**Homo sapiens CDH1 Cadherin-1 (entries 1 to 205 of 617)**

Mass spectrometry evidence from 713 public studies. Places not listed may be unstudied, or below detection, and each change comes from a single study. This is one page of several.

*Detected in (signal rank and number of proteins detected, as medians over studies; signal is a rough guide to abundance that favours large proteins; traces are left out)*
* urine: #64 of 700 (16 studies, middle half 50 to 88)
* intestine: #130 of 2400 (2 studies, 8 to 250)
* colon goblet cells: #220 of 6800 (1 study)
* meninges: #210 of 3100 (1 study)
* BeWo b30 cells: #240 of 4000 (1 study)
* N/TERT-1 keratinocytes: #320 of 6900 (1 study)
* semen: #110 of 780 (1 study)
* intervertebral disc: #150 of 1400 (1 study)
* feces: #100 of 610 (1 study)
* intestinal organoid monolayers (Homo sapiens with microbial community): #330 of 6300 (1 study)
* NP/inner annulus fibrosus: #140 of 990 (1 study)
* esophageal epithelium: #220 of 2500 (1 study)
* transplanted colon organoids: #300 of 4700 (1 study)
* tear fluid: #220 of 2400 (7 studies, 38 to 790)
* vagina (microbial community with Homo sapiens): #110 of 520 (1 study)
* urothelial cells: #420 of 7500 (1 study)
* urothelial cells (Homo sapiens with BK polyomavirus): #440 of 7500 (1 study)
* small airway: #260 of 2600 (1 study)
* NCI-H292 cells: #230 of 2000 (1 study)
* inner annulus fibrosus: #160 of 970 (1 study)
* nucleus pulposus: #150 of 830 (1 study)
* municipal wastewater influent (microbial community with Homo sapiens): #510 of 9000 (1 study)
* intestinal epithelial cell monolayers: #400 of 5500 (1 study)
* LS1034 cells: #500 of 7900 (1 study)
* dermis: #280 of 2500 (2 studies, 120 to 460)
* amniotic fluid cells: #250 of 1800 (3 studies, 100 to 1800)
* HaCaT cells (Homo sapiens with Human alphaherpesvirus 1): #460 of 5800 (1 study)
* stool: #120 of 370 (1 study)
* bile duct: #410 of 4600 (1 study)
* colorectal adenoma: #440 of 5200 (2 studies, 250 to 630)
* SU.86.86 cells: #550 of 7900 (1 study)
* buccal epithelial cells: #130 of 440 (1 study)
* prostate tumor orthograft (Homo sapiens with Mus musculus): #340 of 3000 (1 study)
* bronchial epithelial cells (Homo sapiens with Severe acute respiratory syndrome coronavirus 2): #460 of 5400 (1 study)
* LNCaP AI cells: #520 of 6700 (1 study)
* feces (microbial community with Homo sapiens): #86 of 180 (2 studies, 79 to 94)
* bronchial epithelial cells (Homo sapiens with Severe acute respiratory syndrome-related coronavirus): #480 of 5400 (1 study)
* Calu-3 cells (Homo sapiens with Severe acute respiratory syndrome coronavirus 2): #560 of 7400 (4 studies, 440 to 930)
* aortic valve: #410 of 3800 (1 study)
* trophoblast stem cells: #490 of 5200 (2 studies, 430 to 540)
* jejunal mucosa: #550 of 6400 (1 study)
* SCaBER cells: #500 of 5400 (1 study)
* trigeminal ganglion: #340 of 2300 (1 study)
* colon organoids: #410 of 3300 (3 studies, 330 to 430)
* HGEK-16 gingival keratinocytes (Homo sapiens with Aggregatibacter aphrophilus): #410 of 3300 (1 study)
* jejunal enteroids: #590 of 6700 (1 study)
* epidermis: #310 of 1900 (5 studies, 72 to 710)
* induced hepatocytes: #560 of 5900 (1 study)
* HGEK-16 gingival keratinocytes: #400 of 3100 (1 study)
* organotypic epidermis: #600 of 6700 (1 study)
* OE33 cells: #500 of 4600 (2 studies, 400 to 600)
* jejunal enterocytes: #580 of 6200 (1 study)
* enteroids: #600 of 6300 (1 study)
* Calu-3 cells: #660 of 7400 (2 studies, 510 to 800)
* outer annulus fibrosus: #300 of 1500 (1 study)
* uterine fluid: #380 of 2400 (1 study)
* colon mucosa: #470 of 3700 (4 studies, 390 to 610)
* HGEK-16 gingival keratinocytes (Homo sapiens with Aggregatibacter actinomycetemcomitans): #450 of 3300 (1 study)
* lung airway cells: #300 of 1500 (1 study)
* HGEK-16 gingival keratinocytes (Homo sapiens with Aggregatibacter aphrophilus with Aggregatibacter actinomycetemcomitans): #450 of 3300 (1 study)
* pancreatic islets: #540 of 4700 (3 studies, 340 to 770)
* EBC-1 cells: #570 of 5000 (2 studies, 210 to 930)
* rectal cancer: #520 of 4000 (1 study)
* exocrine pancreas: #620 of 5800 (2 studies, 490 to 760)
* prostate cancer cells: #690 of 7100 (3 studies, 580 to 1400)
* skin organoid epidermis: #700 of 7100 (1 study)
* bronchial epithelial cells: #500 of 3700 (3 studies, 310 to 980)
* epithelium overlying fibroblastic foci: #420 of 2500 (1 study)
* esophagus: #440 of 2800 (6 studies, 330 to 750)
* Caco-2 cells (Homo sapiens with Severe acute respiratory syndrome coronavirus 2): #590 of 5100 (4 studies, 430 to 700)
* lens capsule: #220 of 680 (2 studies, 160 to 280)
* tumor: #670 of 6200 (1 study)
* epidermal keratinocytes: #480 of 2900 (3 studies, 340 to 710)
* gingiva: #340 of 1400 (1 study)
* craniopharyngioma: #530 of 3600 (1 study)
* stem cell-derived cerebral organoids: #670 of 5600 (1 study)
* skin dermal-epidermal junction: #270 of 920 (1 study)
* EGI-1 cells: #690 of 5800 (1 study)
* SQ20B cells: #520 of 3200 (1 study)
* Capan-2 cells: #450 of 2400 (3 studies, 400 to 730)
* MKN45 cells: #450 of 2400 (1 study)
* H441 cells: #800 of 7600 (3 studies, 300 to 1600)
* HCT-15 cells: #710 of 5900 (2 studies, 670 to 740)
* placenta barrier model: #780 of 7000 (1 study)
* lymph node perfusate: #360 of 1500 (1 study)
* epidermis of skin equivalent: #560 of 3700 (1 study)
* ileum: #560 of 3500 (1 study)
* gastric cancer cell lines: #820 of 7500 (1 study)
* liver metastasis: #790 of 7000 (1 study)
* articular cartilage: #240 of 630 (3 studies, 220 to 480)
* ovarian carcinoma: #650 of 4400 (1 study)
* patient-derived tumoroids: #810 of 6600 (1 study)
* H1975 cells: #540 of 3000 (1 study)
* LNCaP cells: #700 of 5000 (8 studies, middle half 520 to 1400)
* T47D cells: #660 of 4300 (8 studies, middle half 480 to 1000)
* air-liquid interface bronchial epithelial cultures (Homo sapiens with Rhinovirus C): #450 of 1900 (1 study)
* honeycomb cyst airway: #610 of 3500 (1 study)
* Caco-2 cells: #690 of 4500 (5 studies, 310 to 800)
* dermal interstitial fluid: #370 of 1300 (1 study)
* choroid plexus organoids: #830 of 6300 (1 study)
* pancreatic cancer cell lines: #620 of 3500 (1 study)
* nasal mucosa: #670 of 4000 (1 study)
* trophectoderm-like cells: #1000 of 8600 (1 study)
* exocrine pancreas parenchyma: #540 of 2500 (1 study)
* saliva (microbial community with Homo sapiens): #380 of 1200 (2 studies, 350 to 420)
* tear fluid and conjunctival cells: #360 of 1100 (1 study)
* alveolar type 2 epithelial cells: #550 of 2600 (1 study)
* embryonic stem cells: #910 of 7100 (6 studies, 660 to 3800)
* BT-20 cells: #840 of 6000 (2 studies, 740 to 940)
* ileal surface epithelium: #350 of 1100 (1 study)
* saliva: #300 of 770 (11 studies, middle half 220 to 370)
* pancreatic neuroendocrine neoplasm: #910 of 7000 (1 study)
* carotid atherosclerotic plaque: #730 of 4400 (1 study)
* PL45 cells: #550 of 2500 (1 study)
* sputum: #480 of 1800 (3 studies, 420 to 510)
* HT-29 cells: #940 of 7100 (6 studies, 190 to 2000)
* head and neck squamous cell carcinoma tumor: #1100 of 9200 (1 study)
* hair shaft: #240 of 440 (1 study)
* pancreatic tumor epithelium: #640 of 3200 (1 study)
* intestinal organoids: #400 of 1200 (2 studies, 340 to 450)
* VCaP cells: #920 of 6300 (2 studies, 800 to 1000)
* induced pluripotent stem cells: #990 of 7300 (18 studies, middle half 800 to 1800)
* colon: #760 of 4300 (9 studies, middle half 690 to 800)
* ChiPS4 cells: #730 of 3900 (1 study)
* endometrium: #750 of 4000 (1 study)
* hematopoietic stem cells: #700 of 3500 (1 study)
* heart: #780 of 4200 (3 studies, 280 to 2800)
* HPAF-II cells: #740 of 3800 (2 studies, 490 to 990)
* anus: #610 of 2600 (1 study)
* gingival crevicular fluid (Homo sapiens with microbial community): #600 of 2500 (1 study)
* pancreatic duct-like organoids: #880 of 5200 (2 studies, 500 to 1300)
* NCI-H1568 cells: #1000 of 7200 (1 study)
* HPAC cells: #600 of 2400 (3 studies, 580 to 1500)
* thyroid: #560 of 2100 (2 studies, 230 to 900)
* DLD-1 cells: #780 of 3800 (9 studies, middle half 560 to 900)
* KM12C cells: #1000 of 6800 (1 study)
* thyroid gland: #800 of 4000 (3 studies, 500 to 930)
* nasal secretions: #480 of 1400 (1 study)
* pancreatic ductal adenocarcinoma cells: #480 of 1400 (1 study)
* KM12SM cells: #1000 of 6700 (1 study)
* A549-hACE2 cells: #1000 of 6700 (1 study)
* MCF-7 cells: #870 of 4600 (30 studies, middle half 620 to 1200)
* pancreatic β-like cell spheroids: #620 of 2400 (1 study)
* colorectal cancer organoids: #1000 of 6200 (3 studies, 370 to 1500)
* liver spheroids: #1000 of 5900 (1 study)
* NCI-H1975 cells: #720 of 3000 (1 study)
* melanoma: #1100 of 7300 (3 studies, 780 to 1700)
* JSQ-3 cells: #750 of 3300 (1 study)
* 3D intestinal model (Homo sapiens with Entamoeba histolytica): #460 of 1200 (1 study)
* sperm: #840 of 4000 (7 studies, 230 to 1700)
* iPSC-derived cardiomyocyte differentiation culture: #870 of 4400 (1 study)
* skin: #590 of 2000 (13 studies, middle half 430 to 700)
* RT-112 cells: #670 of 2600 (1 study)
* nasal epithelium ALI culture: #870 of 4300 (1 study)
* HCC1937 cells: #850 of 4100 (1 study)
* SCC61 cells: #770 of 3300 (1 study)
* colorectal tumor: #850 of 4000 (5 studies, 650 to 1100)
* pancreas: #800 of 3600 (6 studies, 610 to 1200)
* chorionic villi: #460 of 1100 (2 studies, 420 to 490)
* iPS cells: #780 of 3400 (5 studies, 360 to 1400)
* Panc 10.05 cells: #1000 of 5500 (1 study)
* prostate: #680 of 2500 (3 studies, 640 to 720)
* blood plasma: #330 of 590 (13 studies, middle half 290 to 360)
* SW1463 cells: #1300 of 8600 (1 study)
* HBEC3-KT cells: #950 of 4600 (1 study)
* small intestine epithelium: #420 of 890 (1 study)
* RERF-LC-KJ cells: #800 of 3300 (1 study)
* breast tumor: #850 of 3700 (8 studies, middle half 700 to 1100)
* ovarian tumor: #1200 of 7300 (3 studies, 770 to 1800)
* SCC13 cells: #940 of 4400 (1 study)
* A549-hACE2 cells (Homo sapiens with Severe acute respiratory syndrome coronavirus 2): #1200 of 6700 (1 study)
* KYSE-270 cells: #1300 of 8300 (1 study)
* ACH-3P cells: #750 of 2600 (1 study)
* oral squamous cell carcinoma: #1000 of 4600 (1 study)
* tumor interstitial fluid: #710 of 2200 (1 study)
* SW1990 cells: #1200 of 7000 (1 study)
* 3D intestinal model: #490 of 1100 (1 study)
* HaCaT cells: #850 of 3200 (8 studies, middle half 510 to 1200)
* metastatic pancreatic ductal adenocarcinoma tumor: #1300 of 7000 (1 study)
* blood serum: #350 of 520 (3 studies, 160 to 430)
* bronchoalveolar lavage fluid: #670 of 1900 (2 studies, 560 to 780)
* HPDE cells: #780 of 2500 (1 study)
* SCC-25 cells: #890 of 3300 (1 study)
* skin tumor: #1300 of 6500 (1 study)
* maternal-fetal contact region: #550 of 1200 (1 study)
* BxPC-3 cells: #920 of 3300 (3 studies, 720 to 920)
* stratum corneum: #940 of 3500 (1 study)
* MDA-MB-415 cells: #1000 of 4000 (1 study)
* gingival crevicular fluid: #480 of 880 (1 study)
* HSC-6 cells: #930 of 3200 (1 study)
* mammary epithelial and breast cancer cell lines: #1100 of 4300 (1 study)
* 1411H cells: #750 of 2100 (1 study)
* outer foreskin: #400 of 600 (1 study)
* BT-474 cells: #1300 of 5800 (4 studies, 870 to 2800)
* MFM223 and MDA-MB-231 cells: #1400 of 6900 (1 study)
* sweat: #500 of 920 (2 studies, 500 to 510)
* surgical drain fluid: #690 of 1700 (1 study)
* iPSC-derived cardiomyocytes: #1600 of 8600 (2 studies, 1500 to 1600)
* ocular surface: #670 of 1600 (1 study)
* 22Rv1 cells: #1200 of 5200 (7 studies, 630 to 1900)
* MKN cells: #810 of 2200 (1 study)
* lung adenocarcinoma: #1200 of 4800 (2 studies, 750 to 1700)
* H9 embryonic stem cells: #1200 of 4600 (1 study)
* tonsil: #1200 of 5000 (1 study)
* nasal epithelium ALI culture (Homo sapiens with Severe acute respiratory syndrome coronavirus 2): #1200 of 4300 (1 study)